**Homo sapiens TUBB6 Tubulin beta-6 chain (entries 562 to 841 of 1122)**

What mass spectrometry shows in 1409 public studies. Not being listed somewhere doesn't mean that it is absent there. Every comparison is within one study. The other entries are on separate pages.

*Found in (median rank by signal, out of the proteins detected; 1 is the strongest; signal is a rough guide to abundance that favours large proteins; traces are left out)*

* HEL92.1.7 cells  no. 1300 of 5800 (1 study)
* placental villi  no. 1000 of 3200 (1 study)
* Calu-3 cells  no. 1500 of 7400 (2 studies, 1000 to 2000)
* MDA-MB-468 cells  no. 1300 of 5600 (5 studies, 500 to 1700)
* H9 embryonic stem cells  no. 1200 of 4600 (1 study)
* HepaRG cells  no. 850 of 2300 (2 studies, 660 to 1000)
* IGROV1 cells  no. 1300 of 5200 (1 study)
* gingival epithelial cells  no. 600 of 1100 (1 study)
* Caco-2 cells  no. 1200 of 4500 (5 studies, 280 to 2800)
* HPAF-II cells  no. 940 of 2700 (3 studies, 890 to 1300)
* sural nerve  no. 550 of 920 (1 study)
* cancer cell lines  no. 1500 of 6900 (2 studies, 1300 to 1700)
* SU-DIPGXIII cells  no. 930 of 2600 (1 study)
* uterosacral ligament  no. 540 of 870 (1 study)
* NBL-S cells  no. 1100 of 3900 (1 study)
* UPMD2 cells  no. 1000 of 3200 (1 study)
* NLF cells  no. 1100 of 3600 (1 study)
* glioblastoma tumor  no. 1000 of 3100 (1 study)
* pancreatic stroma  no. 820 of 2000 (1 study)
* adrenal medulla  no. 900 of 2400 (1 study)
* colon organoids  no. 1400 of 5400 (2 studies, 1200 to 1500)
* A549 cells (Homo sapiens with Simian adenovirus Y25 with Severe acute respiratory syndrome coronavirus 2)  no. 1500 of 6400 (1 study)
* lung alveoli  no. 760 of 1700 (1 study)
* kidney tubules  no. 1300 of 5000 (1 study)
* coronary artery  no. 550 of 880 (1 study)
* AML cells  no. 1400 of 5800 (4 studies, 1200 to 3300)
* A549-ACE2 cells (Homo sapiens with Severe acute respiratory syndrome coronavirus 2)  no. 1400 of 5700 (3 studies, 900 to 3200)
* B cells  no. 1300 of 4900 (2 studies, 750 to 1900)
* HD-MB03 cells  no. 1300 of 4300 (2 studies, 1200 to 1300)
* brainstem organoids  no. 1000 of 3000 (1 study)
* mature scar  no. 720 of 1400 (1 study)
* KBM-7 cells  no. 1700 of 7500 (1 study)
* T cells  no. 1400 of 5100 (3 studies, 1200 to 2000)
* SU.86.86 cells  no. 1700 of 7900 (1 study)
* differentiated SH-SY5Y cells  no. 700 of 1300 (1 study)
* 293T cells (Homo sapiens with Severe acute respiratory syndrome coronavirus 2)  no. 1700 of 7600 (1 study)
* maternal-fetal contact region  no. 670 of 1200 (1 study)
* JeKo-1 cells  no. 1400 of 5500 (1 study)
* Huh7 cells (Homo sapiens with Severe acute respiratory syndrome coronavirus 2)  no. 1500 of 5900 (2 studies, 870 to 2100)
* intestinal epithelial cell monolayers  no. 1500 of 5500 (1 study)
* prostate tumor xenograft  no. 760 of 1500 (1 study)
* frontal lobe  no. 1100 of 3000 (1 study)
* bone marrow leukemic blasts  no. 920 of 2200 (1 study)
* Panc 10.05 cells  no. 1500 of 5500 (1 study)
* lymph node  no. 890 of 2000 (1 study)
* NALM-6 cells  no. 1800 of 8100 (1 study)
* diffuse intrinsic pontine glioma cells  no. 1000 of 2600 (1 study)
* pelvis  no. 1500 of 5400 (1 study)
* cerebellum  no. 1100 of 3300 (3 studies, 39 to 1500)
* astrocytes (Homo sapiens with Human immunodeficiency virus 1 with Severe acute respiratory syndrome coronavirus 2)  no. 1500 of 5600 (1 study)
* subplate  no. 580 of 830 (1 study)
* iris  no. 1100 of 2800 (1 study)
* jejunal mucosa  no. 1600 of 6400 (1 study)
* OPM-2 cells  no. 1800 of 8100 (1 study)
* vertebra bone marrow  no. 1500 of 5400 (1 study)
* A549-ACE2 cells  no. 1500 of 5700 (3 studies, 960 to 3500)
* prostate cancer cells  no. 1900 of 8400 (2 studies)
* KM12 cells  no. 1700 of 6700 (1 study)
* nasal mucosa  no. 1300 of 4000 (1 study)
* fibroblasts (Homo sapiens with Human betaherpesvirus 5)  no. 1700 of 6900 (1 study)
* HaCaT cells  no. 1600 of 5800 (5 studies, 330 to 2400)
* PC-3 cells  no. 1700 of 6400 (9 studies, middle half 800 to 2400)
* HEK293T cells (Homo sapiens with Severe acute respiratory syndrome coronavirus 2)  no. 1500 of 5200 (1 study)
* white matter  no. 1100 of 2600 (5 studies, 14 to 2800)
* intestine  no. 1000 of 2400 (2 studies, 730 to 1300)
* SNU-423 cells  no. 1700 of 6600 (1 study)
* peripheral blood AML blasts  no. 1600 of 5500 (1 study)
* ovarian carcinoma  no. 1400 of 4400 (1 study)
* lymph node perfusate  no. 830 of 1500 (1 study)
* 1BR3-hTERT cells  no. 1900 of 7400 (1 study)
* ME-1 cells  no. 1600 of 5800 (1 study)
* neural stem cell spheroids  no. 1100 of 2600 (1 study)
* MDA-MB-436 cells  no. 880 of 1600 (1 study)
* PL45 cells  no. 1100 of 2500 (1 study)
* Caco-2 cells (Homo sapiens with Severe acute respiratory syndrome coronavirus 2)  no. 1600 of 5100 (4 studies, 590 to 3100)
* blood  no. 1300 of 3400 (1 study)
* colorectal cancer organoids  no. 1800 of 6300 (2 studies, 40 to 3500)
* LS1034 cells  no. 2000 of 7900 (1 study)
* meninges  no. 1200 of 3100 (1 study)
* bronchoalveolar lavage fluid  no. 1500 of 4600 (1 study)
* BxPC-3 cells  no. 1100 of 2400 (3 studies, 53 to 1900)
* LNCaP cells  no. 1800 of 6400 (4 studies, 690 to 4200)
* skin tumor  no. 1300 of 3500 (2 studies, 29 to 2600)
* skull  no. 1500 of 4200 (2 studies, 1200 to 1700)
* PeTa cells  no. 1400 of 3700 (1 study)
* DAOY cells  no. 1700 of 5900 (2 studies, 230 to 3300)
* CFPAC-1 cells  no. 1000 of 2100 (1 study)
* type 1 skeletal muscle fibers  no. 980 of 1900 (1 study)
* embryonic stem cells  no. 1900 of 7100 (6 studies, 470 to 3000)
* MKN45 cells  no. 1100 of 2400 (1 study)
* Expi293F cells  no. 1300 of 3400 (1 study)
* NIH:OVCAR-3 cells  no. 1600 of 4900 (1 study)
* cortical neurons  no. 1100 of 2200 (1 study)
* 3D bone model  no. 1300 of 3300 (1 study)
* differentiated neural progenitor cells  no. 1800 of 5900 (1 study)
* LGG275 astrocytoma cells  no. 1700 of 5300 (1 study)
* MDA-MB-415 cells  no. 1500 of 4000 (1 study)
* oral squamous cell carcinoma tissue  no. 960 of 1700 (1 study)
* pancreatic duct-like organoids  no. 1700 of 5200 (2 studies, 1600 to 1800)
* iPSC-derived cardiomyocyte differentiation culture  no. 1500 of 4400 (1 study)
* CD4+ CAR-T cells  no. 1700 of 5100 (1 study)
* duodenum  no. 910 of 1500 (1 study)
* CD4+ T cells  no. 2100 of 7700 (2 studies, 730 to 3400)
* MKN cells  no. 1100 of 2200 (1 study)
* CD34+ bone marrow cells  no. 1500 of 4100 (1 study)
* colon goblet cells  no. 1900 of 6800 (1 study)
* SW480 and SW620 cells  no. 1400 of 3700 (1 study)
* AML blasts  no. 1800 of 5800 (2 studies)
* platelets  no. 1500 of 3800 (2 studies, 510 to 2400)
* honeycomb cyst airway  no. 1400 of 3500 (1 study)
* B-ALL cells  no. 1000 of 1800 (1 study)
* SW1990 cells  no. 2000 of 7000 (1 study)
* ovarian clear cell carcinoma cells  no. 1900 of 6100 (1 study)
* motor cortex  no. 1300 of 3000 (1 study)
* iPSC-derived neural stem cells (Homo sapiens with Zika virus)  no. 940 of 1500 (1 study)
* PSN1 cells  no. 2300 of 8900 (1 study)
* T47D cells  no. 1600 of 4300 (8 studies, middle half 910 to 1800)
* GSC456 glioblastoma stem cells  no. 2100 of 7000 (1 study)
* Capan-2 cells  no. 1200 of 2400 (3 studies, 1200 to 1800)
* thrombus  no. 1200 of 2300 (1 study)
* H1944 cells  no. 1300 of 2700 (1 study)
* synovial membrane  no. 2100 of 7000 (1 study)
* hepatic progenitor cells  no. 1500 of 3400 (1 study)
* iPSC-derived neural stem cells (Homo sapiens with Dengue virus)  no. 970 of 1500 (1 study)
* UT-7 cells  no. 1900 of 5900 (1 study)
* AsPC-1 cells  no. 1600 of 4000 (3 studies, 1200 to 3500)
* bone marrow plasma cells  no. 1700 of 4400 (2 studies, 330 to 3000)
* HCA2 fibroblasts  no. 1100 of 2000 (1 study)
* iPSC-derived microglia  no. 1400 of 3100 (3 studies, 320 to 3900)
* mobilized peripheral blood CD34+ cells  no. 2300 of 8300 (1 study)
* Huh7 cells (Homo sapiens with MERS coronavirus)  no. 2100 of 6900 (1 study)
* iPSC-derived neuronal cells  no. 2300 of 7600 (1 study)
* iPSC-derived neural stem cells  no. 1000 of 1500 (1 study)
* OMM2.5 cells  no. 1500 of 3400 (1 study)
* skull bone marrow  no. 1700 of 4300 (1 study)
* EBC-1 cells  no. 1900 of 5000 (2 studies, 940 to 2800)
* regulatory T cells  no. 1500 of 3100 (1 study)
* NCI-H1568 cells  no. 2200 of 7200 (1 study)
* liver  no. 1800 of 4800 (17 studies, middle half 1100 to 2400)
* pancreas  no. 1800 of 4400 (4 studies, 980 to 3500)
* U937 cells  no. 2000 of 5400 (6 studies, 240 to 3900)
* Huh7 cells (Homo sapiens with SARS coronavirus)  no. 2200 of 6500 (1 study)
* SW620 cells  no. 1900 of 5000 (4 studies, 38 to 3000)
* neuroblastoma cells  no. 1700 of 3800 (1 study)
* decidua  no. 1200 of 1900 (1 study)
* blood neutrophils  no. 1700 of 4100 (5 studies, 510 to 3200)
* iPS cells  no. 1700 of 3800 (4 studies, 140 to 1900)
* exocrine pancreas parenchyma  no. 1400 of 2500 (1 study)
* 451Lu cells  no. 1700 of 4000 (1 study)
* blood platelets  no. 1600 of 3200 (3 studies, 910 to 2400)
* testis  no. 1700 of 3900 (2 studies, 990 to 2500)
* gastric cancer cell lines  no. 2400 of 7500 (1 study)
* bone marrow reticulocytes  no. 1200 of 1700 (1 study)
* enteroids  no. 2200 of 6300 (1 study)
* pheochromocytoma cells  no. 1700 of 3600 (1 study)
* monocytes (Homo sapiens with Zika virus)  no. 1500 of 2800 (1 study)
* intermediate monocytes  no. 1800 of 4100 (1 study)
* Flp-In T-REx 293 cells  no. 2600 of 8300 (1 study)
* T-ALL cells  no. 2500 of 7500 (1 study)
* dental plaque (microbial community with Homo sapiens)  no. 1400 of 2500 (1 study)
* hippocampus  no. 2000 of 4700 (2 studies, 330 to 3700)
* OE33 cells  no. 2000 of 4600 (2 studies, 1600 to 2300)
* acute myeloid leukemia cells  no. 1900 of 4300 (1 study)
* kidney cortex  no. 1800 of 3600 (2 studies, 660 to 2900)
* pelvis bone marrow  no. 2200 of 5500 (1 study)
* MEL202 R625G-DEG cells  no. 2600 of 7900 (1 study)
* RD cells (Homo sapiens with Enterovirus A71)  no. 1500 of 2600 (1 study)
* ileum  no. 1800 of 3500 (1 study)
* iPSC-derived neural cells  no. 2700 of 8300 (1 study)
* iPSC-derived retinal pigment epithelium  no. 2600 of 7600 (1 study)
* SF188 cells  no. 1600 of 2800 (1 study)
* urothelial tumor cells  no. 1800 of 3700 (1 study)
* kidney tubulointerstitium  no. 2500 of 6800 (1 study)
* pancreatic tumor epithelium  no. 1700 of 3200 (1 study)
* EOL-1 cells  no. 2300 of 5900 (1 study)
* PC-3 and PC-3M cells  no. 1600 of 2600 (1 study)
* pancreatic islets  no. 2100 of 4700 (3 studies, 840 to 2400)
* pancreatic neuroendocrine neoplasm  no. 2600 of 7000 (1 study)
* HaCaT cells (Homo sapiens with Human alphaherpesvirus 1)  no. 2400 of 5800 (1 study)
* breast cell lines  no. 1500 of 2300 (1 study)
* ascending colon  no. 1500 of 2300 (1 study)
* spleen  no. 1800 of 3200 (1 study)
* small airway  no. 1600 of 2600 (1 study)
* U1 cells (Homo sapiens with Human immunodeficiency virus 1)  no. 2600 of 6400 (1 study)
* prostate tumor orthograft (Homo sapiens with Mus musculus)  no. 1800 of 3000 (1 study)
* kidney  no. 1900 of 3200 (5 studies, 1100 to 2300)
* pleura  no. 2500 of 5500 (1 study)
* monocytes  no. 1800 of 3000 (3 studies, 1500 to 1900)
* Hep3B2.1-7 cells  no. 2700 of 6600 (1 study)
* craniopharyngioma  no. 2000 of 3600 (1 study)
* stem cell-derived cerebral organoids  no. 2500 of 5600 (1 study)
* MUTZ-3 cells  no. 2200 of 4200 (1 study)
* embryoid bodies  no. 2900 of 7200 (1 study)
* low-density neutrophils  no. 2000 of 3200 (1 study)
* hepatocyte-like cells  no. 2000 of 3300 (1 study)
* colorectal adenoma  no. 2600 of 5200 (2 studies, 2400 to 2900)
* OVSAHO cells  no. 2600 of 5000 (1 study)
* MFM223 and MDA-MB-231 cells  no. 3100 of 6900 (1 study)
* soleus muscle  no. 2500 of 4700 (2 studies, 1400 to 3700)
* nasal epithelium ALI culture (Homo sapiens with Severe acute respiratory syndrome coronavirus 2)  no. 2500 of 4300 (1 study)
* skin-derived mast cells  no. 2400 of 4100 (1 study)
* urothelial tumoroids  no. 2400 of 3800 (1 study)
* double-positive cells  no. 3000 of 5800 (1 study)
* nasal epithelium ALI culture  no. 2600 of 4300 (1 study)
* KG-1 cells  no. 3100 of 6000 (1 study)
* MCF7 and T47D cells  no. 3500 of 7400 (1 study)
* KM12L4a cells  no. 3100 of 5600 (1 study)
* premotor cortex  no. 2500 of 3700 (1 study)
* N/TERT-1 keratinocytes  no. 3400 of 6900 (1 study)
* CD34+ hematopoietic stem/progenitor cells  no. 3500 of 7000 (1 study)
* neurons  no. 3200 of 5800 (1 study)
* CHME3 cells  no. 2600 of 3800 (1 study)
* prefrontal cortex  no. 3100 of 5000 (2 studies, 600 to 5500)
* peripheral blood mononuclear cells  no. 3500 of 6300 (3 studies, 2100 to 4200)
* Burkitt lymphoma tumor  no. 3100 of 4900 (1 study)
* cervical squamous cell carcinoma cells  no. 3500 of 6300 (1 study)
* entorhinal cortex  no. 3100 of 4800 (1 study)
* liver spheroids  no. 3500 of 5900 (1 study)
* BT-20 cells  no. 3700 of 6000 (2 studies, 2700 to 4600)
* HL-60 cells  no. 3700 of 5900 (1 study)
* LS180 cells  no. 5200 of 11000 (1 study)
* RKO cells  no. 4300 of 7300 (3 studies, 2200 to 4700)
* prostate cancer organoids  no. 4300 of 7100 (1 study)

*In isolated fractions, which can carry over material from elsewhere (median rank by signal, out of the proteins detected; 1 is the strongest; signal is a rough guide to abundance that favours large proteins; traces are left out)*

* HEK293F cells, cytoplasm  no. 10 of 5700 (1 study)
* frontal cortex, extracellular matrix  no. 5 of 900 (1 study)
* myoblasts, membranes  no. 19 of 3000 (1 study)
* BLaER1 cells, chromatin  no. 25 of 4800 (1 study)
* subventricular zone, extracellular matrix  no. 10 of 700 (1 study)
* middle frontal gyrus, membranes  no. 17 of 1700 (1 study)
* brain white matter, myelin  no. 37 of 4600 (1 study)
* prefrontal cortex, extracellular vesicles  no. 17 of 820 (1 study)
* hippocampus, extracellular vesicles  no. 18 of 870 (1 study)
* retina, extracellular vesicles  no. 22 of 1300 (1 study)
* fibroblasts, cytosol (Homo sapiens with Murine respirovirus)  no. 52 of 5900 (1 study)
* fibroblasts, cytosol  no. 58 of 6100 (1 study)
* caudate nucleus, extracellular vesicles  no. 24 of 840 (1 study)
* NCCIT cells, membranes  no. 51 of 3400 (1 study)
* DOK cells, migrasomes  no. 47 of 2300 (1 study)
* MRC-5 cells, membranes  no. 49 of 1800 (2 studies, 37 to 61)
* engineered vascular tissue, soluble extract  no. 120 of 8100 (1 study)
* H69AR cells, membranes  no. 40 of 830 (1 study)
* trophectoderm stem cells, nanovesicles  no. 64 of 2100 (1 study)
* SHEP21N cells, membranes  no. 82 of 3200 (1 study)
* BJ fibroblasts, protein aggregates  no. 58 of 1500 (1 study)
* IMR-90 cells, insoluble fraction  no. 130 of 7300 (1 study)
* engineered vascular tissue, ECM-enriched extract (guanidine)  no. 140 of 7800 (1 study)
* foreskin fibroblasts, cytoplasm  no. 130 of 5900 (1 study)
* rhabdomyosarcoma cells, membranes  no. 120 of 4500 (1 study)
* brain, extracellular vesicles  no. 100 of 2400 (2 studies, 29 to 170)
* Jurkat cells, extracellular vesicles  no. 82 of 1600 (1 study)
* lung fibroblasts, extracellular matrix  no. 69 of 850 (1 study)
* naive pluripotent stem cells, chromatin  no. 190 of 5600 (1 study)
* T128 cells, cell surface  no. 130 of 2800 (1 study)
* coronary artery endothelial cells, nucleus  no. 88 of 1200 (1 study)
* HEK293 cells, polysome fractions 9-10  no. 140 of 2900 (1 study)
* BEAS-2B cells, cytoplasm  no. 180 of 3800 (1 study)
* brain microvascular endothelial cells, extracellular vesicles  no. 130 of 2200 (2 studies, 120 to 140)
* MT-2 cells, culture medium (Homo sapiens with human T-lymphotropic virus 1)  no. 90 of 830 (1 study)
* bronchial epithelial cells, mucus  no. 210 of 4000 (1 study)
* HEK293F cells, nucleus  no. 250 of 5100 (1 study)
* MIA PaCa-2 cells, cell surface  no. 130 of 1300 (1 study)
* U2OS cells, microtubule-enriched residue  no. 190 of 2800 (1 study)
* HEK293T cells, microsomes  no. 290 of 6400 (1 study)
* breast adipose tissue, extracellular vesicles  no. 170 of 2300 (1 study)
* liver, RIPA-insoluble fraction  no. 150 of 1600 (1 study)
* HUVEC, extracellular vesicles (Homo sapiens with Zika virus)  no. 100 of 660 (1 study)
* pancreatic stellate cells, cell surface  no. 160 of 1800 (1 study)
* trophectoderm stem cells, extracellular vesicles  no. 190 of 2300 (1 study)
* lung scaffold, decellularized extracellular matrix  no. 89 of 480 (1 study)
* virions (Human betaherpesvirus 5 with Homo sapiens)  no. 200 of 2300 (2 studies, 65 to 340)
* endothelial cells, extracellular vesicles  no. 140 of 1100 (1 study)
* nasal epithelial cells, mucus  no. 270 of 4000 (1 study)
* U2OS cells, SDS-insoluble fraction  no. 140 of 1000 (1 study)
* MT-2 cells, extracellular vesicles (Homo sapiens with human T-lymphotropic virus 1)  no. 110 of 570 (1 study)
* HEK293T cells, REEP5-positive ER membrane vesicles  no. 270 of 3700 (1 study)
* vascular smooth muscle cells, extracellular vesicles  no. 280 of 3900 (1 study)
* SiHa cells, cytoplasm  no. 210 of 2200 (1 study)
* HEK293F cells, cytosol  no. 260 of 2900 (1 study)
* AC16 cells, extracellular vesicles  no. 220 of 2000 (1 study)
* HIPEC cells, extracellular vesicles (Homo sapiens with Human betaherpesvirus 5)  no. 260 of 2300 (1 study)